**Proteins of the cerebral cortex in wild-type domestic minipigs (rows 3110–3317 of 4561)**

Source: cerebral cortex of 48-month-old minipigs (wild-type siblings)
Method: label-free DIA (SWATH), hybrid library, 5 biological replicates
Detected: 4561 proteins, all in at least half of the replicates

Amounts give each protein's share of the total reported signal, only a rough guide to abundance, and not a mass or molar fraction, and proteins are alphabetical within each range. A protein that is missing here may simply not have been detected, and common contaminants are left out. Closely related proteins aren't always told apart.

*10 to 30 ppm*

| gene | accession | name |
| --- | --- | --- |
| A0A5G2QMC2 | A0A5G2QMC2 |  |
| A0A5G2QNQ5 | A0A5G2QNQ5 | Nesprin-1 |
| ACOT8 | I3LA89 | Acyl-coenzyme A thioesterase 8 |
| ADAR | F1RGM8 | Double-stranded RNA-specific adenosine deaminase |
| ADCY9 | A0A287B2U1 | Adenylate cyclase type 9 |
| ADHFE1 | F1RTZ1 | Hydroxyacid-oxoacid transhydrogenase, mitochondrial |
| ADISSP | A0A287AJN3 | Adipose-secreted signaling protein |
| ADRM1 | A0A8W4F8D7 | Proteasomal ubiquitin receptor ADRM1 |
| AGPAT4 | D0G0C1 | 1-acyl-sn-glycerol-3-phosphate acyltransferase delta |
| AJM1 | A0A8W4FC03 | Apical junction component 1 homolog |
| AKT1S1 | F1RHU2 | AKT1 substrate 1 |
| ALDH16A1 | A0A287AEA5 | Aldehyde dehydrogenase 16 family member A1 |
| AP3S2 | A0A4X1TYY4 | Adaptor-related protein complex 3, sigma 2 subunit |
| ARFGEF1 | K7GSM4 | ADP ribosylation factor guanine nucleotide exchange factor 1 |
| ARFIP1 | A0A287B8Z3 | ADP ribosylation factor interacting protein 1 |
| ASPHD2 | F1RG81 | Aspartate beta-hydroxylase domain-containing protein 2 |
| ATP2C1 | A0A5G2R3R7 | Calcium-transporting ATPase |
| ATP6V0C | A0A5G2QWF0 | V-type proton ATPase proteolipid subunit |
| BCAM | A0A5G2QRV6 | Basal cell adhesion molecule |
| BLOC1S1 | A0A4X1W434 | Biogenesis of lysosome-related organelles complex 1 subunit 1 |
| BRCC3 | A0A5G2QUJ6 | Lys-63-specific deubiquitinase |
| BSCL2 | I3LC49 | Seipin |
| C2CD5 | A0A287A4Y9 | C2 domain-containing protein 5 |
| C6orf136 | F1RU84 | Chromosome 7 C6orf136 homolog |
| CBARP | F1S6Q8 | CACN subunit beta associated regulatory protein |
| CCAR1 | A0A286ZYY3 | Cell division cycle and apoptosis regulator protein 1 |
| CCDC124 | F1S924 | Coiled-coil domain containing 124 |
| CCDC91 | A0A5G2QGH7 | Coiled-coil domain containing 91 |
| CDKN1B | Q9BDC3 | Cyclin-dependent kinase inhibitor 1B |
| CETN2 | A0A4X1TCT6 | Centrin 2 |
| CHD4 | F1SLR5 | Chromodomain-helicase-DNA-binding protein 4 |
| CIAO1 | F1SU35 | Probable cytosolic iron-sulfur protein assembly protein CIAO1 |
| CLPTM1 | A0A286ZY44 | CLPTM1 regulator of GABA type A receptor forward trafficking |
| CNNM3 | A0A5G2QZI1 | Metal transporter |
| CNTNAP5 | A0A5G2RHF4 | Contactin associated protein family member 5 |
| COA6 | F1RGW3 | Cytochrome c oxidase assembly factor 6 homolog |
| COQ8B | A0A5G2QTC7 | Coenzyme Q8B |
| CRBN | A0A287BAH3 | Protein cereblon |
| CRPPA | A0A286ZKA4 | D-ribitol-5-phosphate cytidylyltransferase |
| CRTC1 | F1S903 | CREB regulated transcription coactivator 1 |
| CSNK1E | A0A287ATT3 | non-specific serine/threonine protein kinase |
| CYB5B | A0A5G2QSC0 | Cytochrome b5 |
| DAB2IP | F1SMD1 | DAB2 interacting protein |
| DCTN6 | D0G6S1 | Dynactin subunit 6 |
| DDHD1 | A0A5G2R7G4 | DDHD domain containing 1 |
| DENND4B | A0A287A5Y5 | DENN domain containing 4B |
| DES | P02540 | Desmin |
| DGKQ | I3LQV4 | Diacylglycerol kinase |
| DHFR | P00377 | Dihydrofolate reductase |
| DNASE2 | O62855 | Deoxyribonuclease-2-alpha |
| DR1 | A0A4X1U1Q8 | Protein Dr1 |
| DRAP1 | F1RU28 | Dr1-associated corepressor |
| EFL1 | A0A287BT76 | Elongation factor-like GTPase 1 |
| EMC2 | A0A5G2QW85 | ER membrane protein complex subunit 2 |
| EMC7 | I3LRK6 | Endoplasmic reticulum membrane protein complex subunit 7 |
| ENY2 | A0A4X1TFA2 | Transcription and mRNA export factor ENY2 |
| EXOC6 | A0A480IUJ5 | Exocyst complex component |
| FADD | Q56VC2 | FAS-associated death domain protein |
| FBXO3 | A0A5G2QRK9 | F-box only protein 3 |
| FBXO41 | A0A287A8K9 | F-box only protein 41 |
| FKBP15 | A0A5G2QLL8 | peptidylprolyl isomerase |
| FKBP9 | I3LRT6 | peptidylprolyl isomerase |
| FNBP1L | A0A8W4FGG4 | Formin-binding protein 1-like |
| FPGT | A0A8D1BV64 | Fucose-1-phosphate guanylyltransferase |
| FRRS1L | A0A287A383 | Ferric chelate reductase 1 like |
| FUNDC2 | Q864V5 | FUN14 domain-containing protein 2 |
| GABRB2 | A0A287BG52 | Gamma-aminobutyric acid type A receptor subunit beta2 |
| GABRG1 | F1S3S9 | Gamma-aminobutyric acid receptor subunit gamma-1 |
| GATAD2B | A0A287AQH0 | GATA zinc finger domain containing 2B |
| GATM | P50441 | Glycine amidinotransferase, mitochondrial |
| GBF1 | F1S8S9 | Golgi-specific brefeldin A-resistance guanine nucleotide exchange factor 1 |
| GFER | F1RFB9 | Sulfhydryl oxidase |
| GJB6 | A0A286ZY70 | Gap junction protein |
| GMPPA | I3LUP1 | Mannose-1-phosphate guanylyltransferase regulatory subunit alpha |
| GNS | A0A287A524 | N-acetylglucosamine-6-sulfatase |
| GOPC | A0A287A6H2 | Golgi-associated PDZ and coiled-coil motif-containing protein |
| GRIA4 | I3L8N9 | Glutamate receptor |
| GSTK1 | F1SRV4 | Glutathione S-transferase kappa |
| H1-0 | A0A287BQW3 | Histone H1.0 |
| HGH1 | A0A287AMW7 | Protein HGH1 homolog |
| HINT3 | A0A8D0XGE2 | Adenosine 5'-monophosphoramidase HINT3 |
| HOMER2 | A0A287B2S7 | Homer protein homolog 2 |
| HSCB | A0A287AIR5 | Iron-sulfur cluster co-chaperone protein HscB |
| HSD17B6 | A0A4X1W6H0 | Hydroxysteroid 17-beta dehydrogenase 6 |
| HSDL1 | A0A286ZT08 | Inactive hydroxysteroid dehydrogenase-like protein 1 |
| HSPB8 | A0A8W4FJ36 | Heat shock protein beta-8 |
| IGFBP7 | F1RVH7 | Insulin-like growth factor-binding protein 7 |
| IGSF1 | K7GN66 | Immunoglobulin superfamily member 1 |
| INF2 | A0A286ZUJ0 | Inverted formin 2 |
| ITFG1 | A0A287A704 | Integrin alpha FG-GAP repeat containing 1 |
| KHDRBS3 | K7GNY3 | KH RNA binding domain containing, signal transduction associated 3 |
| KRT8 | A0A4X1WBI1 | Keratin, type II cytoskeletal 8 |
| LARP6 | F1SIT3 | La ribonucleoprotein 6, translational regulator |
| LOC100513346 | A0A4X1VU71 | Mitochondria-associated granulocyte macrophage CSF-signaling molecule |
| LOC100624109 | A0A287BC42 | Neuroligin-4, X-linked |
| LOC110261043 | A0A5G2Q963 | Ig-like domain-containing protein |
| LOC110261685 | A0A4X1U0R7 | Chromobox 3 |
| LRRC20 | A0A287A8F2 | Leucine rich repeat containing 20 |
| LSM12 | A0A8W4FFA0 | LSM12 homolog |
| LSP1 | A0A287AFG3 | Lymphocyte specific protein 1 |
| MACROD1 | A0A5G2QZZ8 | Mono-ADP ribosylhydrolase 1 |
| MAP7 | A0A287B6B6 | Microtubule associated protein 7 |
| MBNL1 | A0A480ZSM5 | Muscleblind like splicing regulator 1 |
| MCAM | K7GP49 | Cell surface glycoprotein MUC18 |
| METAP2 | A0A4X1SJN4 | Methionine aminopeptidase 2 |
| MIA2 | A0A287A6D5 | Melanoma inhibitory activity protein 2 |
| MINDY1 | F1SS98 | Ubiquitin carboxyl-terminal hydrolase |
| MPDU1 | F6Q635 | Mannose-P-dolichol utilization defect 1 protein |
| MRPL1 | A0A8W4FN44 | Large ribosomal subunit protein uL1m |
| MRPL13 | K7GP19 | Large ribosomal subunit protein uL13m |
| MRPS31 | A0A5G2R216 | Small ribosomal subunit protein mS31 |
| MSI2 | A0A286ZLC8 | RNA-binding protein Musashi homolog 2 |
| MYADM | F1RNK3 | Myeloid associated differentiation marker |
| MYO5C | A0A287ARB4 | Myosin VC |
| NAGK | A0A287B759 | N-acetyl-D-glucosamine kinase |
| NCK2 | B6E314 | Cytoplasmic protein |
| NECAB1 | A0A287B321 | N-terminal EF-hand calcium-binding protein 1 |
| NFIA | A0A287BDI5 | Nuclear factor 1 |
| NGLY1 | F1RS44 | Peptide-N(4)-(N-acetyl-beta-glucosaminyl)asparagine amidase |
| NMRAL1 | A0A287B030 | NmrA-like family domain-containing protein 1 |
| NRBP2 | A0A287B0S4 | Nuclear receptor-binding protein 2 |
| NSUN2 | A0A5G2QSP5 | tRNA (cytosine(34)-C(5))-methyltransferase |
| NT5C3A | I3LCJ3 | 5'-nucleotidase |
| NUDCD1 | I3L7Z3 | NudC domain-containing protein 1 |
| NUDCD2 | A0A8D1TE97 | NudC domain-containing protein 2 |
| OCIAD2 | F1SE82 | OCIA domain containing 2 |
| OPLAH | F1RSN3 | 5-oxoprolinase, ATP-hydrolysing |
| PACSIN3 | A0A287ATC5 | Protein kinase C and casein kinase substrate in neurons 3 |
| PCBP3 | I3LRF8 | Poly(rC) binding protein 3 |
| PCDH9 | A0A5G2R9U1 | Protocadherin 9 |
| PCNA | A0A8W4FQE3 | DNA sliding clamp PCNA |
| PCSK2 | A0A4X1UY00 | Neuroendocrine convertase 2 |
| PCYT1A | F1SQV8 | choline-phosphate cytidylyltransferase |
| PFDN4 | A0A5G2QBU9 | Prefoldin subunit 4 |
| PHKG2 | F1RG75 | phosphorylase kinase |
| PHYHD1 | F1RR60 | Phytanoyl-CoA dioxygenase domain-containing protein 1 |
| PIK3CA | A0A5K1UB41 | Phosphatidylinositol 4,5-bisphosphate 3-kinase catalytic subunit alpha isoform |
| PKN1 | F1SCG1 | Serine/threonine-protein kinase N1 |
| PLCB2 | A0A287BSY0 | 1-phosphatidylinositol 4,5-bisphosphate phosphodiesterase |
| PLSCR3 | I3LHI3 | Phospholipid scramblase |
| POLR2H | A0A4X1ULF8 | RNA polymerase II, I and III subunit H |
| PPCDC | A0A4X1TSH6 | Phosphopantothenoylcysteine decarboxylase |
| PPEF1 | A0A4X1UWE5 | Serine/threonine-protein phosphatase |
| PPP6R3 | A0A287AJG5 | Protein phosphatase 6 regulatory subunit 3 |
| PRKAB1 | A0A8D1LXQ5 | 5'-AMP-activated protein kinase subunit beta-1 |
| PRRT1 | F1RQ82 | Proline rich transmembrane protein 1 |
| PTK7 | F1RRN0 | Inactive tyrosine-protein kinase 7 |
| PTP4A2 | A0A4X1VYD8 | Protein tyrosine phosphatase 4A2 |
| RAB15 | F1SA57 | Ras-related protein Rab-15 |
| RABEP2 | A0A287AFL3 | Rab GTPase-binding effector protein 2 |
| RAPH1 | F1SHE5 | Ras association (RalGDS/AF-6) and pleckstrin homology domains 1 |
| RBFOX3 | A0A8W4FGH4 | RNA binding protein fox-1 homolog 3 |
| REXO2 | A0A286ZIZ9 | Oligoribonuclease, mitochondrial |
| RIGI | Q9GLV6 | Antiviral innate immune response receptor RIG-I |
| RNF123 | A0A5G2QSZ2 | E3 ubiquitin-protein ligase RNF123 |
| ROBO2 | A0A481C5J5 | Roundabout guidance receptor 2 |
| RPAP1 | A0A287AIU1 | RNA polymerase II associated protein 1 |
| RRAGC | A0A287ASH4 | Ras-related GTP-binding protein |
| RUFY1 | A0A5G2QEL8 | RUN and FYVE domain-containing protein 1 |
| S100A10 | P04163 | Protein S100-A10 |
| S1PR1 | I3LIS0 | Sphingosine 1-phosphate receptor 1 |
| SAFB | F1S7J6 | Scaffold attachment factor B |
| SCG5 | A0A8D1TKQ8 | Neuroendocrine protein 7B2 |
| SCYL2 | A0A8D1U2Y2 | SCY1-like protein 2 |
| SEC61B | A0A4X1SH59 | Protein transport protein Sec61 subunit beta |
| SELENOI | I3L5E9 | Selenoprotein I |
| SEMA4D | A0A5K1TV69 | Semaphorin-4D |
| SEZ6L2 | I3LBX3 | Seizure 6-like protein 2 |
| SFXN4 | A0A286ZKL2 | Sideroflexin 4 |
| SH3BP1 | A0A8W4FNZ4 | SH3 domain binding protein 1 |
| SHOC2 | A0A287B795 | Leucine-rich repeat protein SHOC-2 |
| SIK3 | A0A4X1T1S2 | non-specific serine/threonine protein kinase |
| SLC6A6 | A0A5K1V0Y8 | Transporter |
| SMC1A | F2Z5A8 | Structural maintenance of chromosomes protein |
| SPAST | Q719N1 | Spastin |
| SPOCK2 | A0A4X1T8P8 | Testican-2 |
| SRSF5 | A0A286ZX74 | Serine/arginine-rich splicing factor 5 |
| STAMBP | A0A5G2R7W0 | STAM-binding protein |
| STRBP | A0A287B5H3 | Spermatid perinuclear RNA-binding protein |
| SUPT5H | A0A5G2QYQ2 | Transcription elongation factor SPT5 |
| SYNJ2BP | A0A8D1WSB0 | Synaptojanin-2-binding protein |
| TAOK3 | A0A4X1TUN3 | Serine/threonine-protein kinase TAO3 |
| TBC1D4 | A0A5G2QLE5 | TBC1 domain family member 4 |
| TBC1D9B | A0A287B5J0 | TBC1 domain family member 9B |
| TBRG4 | Q7YS91 | FAST kinase domain-containing protein 4 |
| TFRC | Q8HZV3 | Transferrin receptor protein 1 |
| THTPA | F1SS41 | Thiamine-triphosphatase |
| TIMM10 | A0A4X1VQG5 | Mitochondrial import inner membrane translocase subunit |
| TIMM29 | F1S588 | Translocase of inner mitochondrial membrane 29 |
| TMEM177 | F1RXW5 | Transmembrane protein 177 |
| TMEM35A | I3LKJ0 | Novel acetylcholine receptor chaperone |
| TRIM21 | F1RHN8 | E3 ubiquitin-protein ligase TRIM21 |
| TRMT112 | F1RQP1 | Multifunctional methyltransferase subunit TRM112-like protein |
| TRNT1 | F1SFL7 | CCA tRNA nucleotidyltransferase 1, mitochondrial |
| TSC22D2 | I3LF59 | TSC22 domain family member 2 |
| TUBG2 | A0A287BRH5 | Tubulin gamma chain |
| TXNDC9 | F1STE6 | Thioredoxin domain-containing protein 9 |
| UBE2H | A0A287AB80 | Ubiquitin-conjugating enzyme E2 H |
| UBQLN4 | A0A480Y2F0 | Ubiquilin-4 |
| USP24 | I3LGC6 | Ubiquitin carboxyl-terminal hydrolase 24 |
| VASP | A0A481C371 | Vasodilator-stimulated phosphoprotein |
| WBP11 | A0A5G2QEI2 | WW domain-binding protein 11 |
| XPO4 | A0A287BEE7 | EEF1A lysine methyltransferase 1 |
| XPOT | A0A287A547 | Exportin-T |
| YTHDF3 | A0A7H1RGN5 | YTH domain-containing family protein |
| ZBTB8OS | I3L7E1 | Protein archease |
| ZMPSTE24 | I3LR30 | CAAX prenyl protease |
| ZNF207 | F1RKW7 | Zinc finger protein 207 |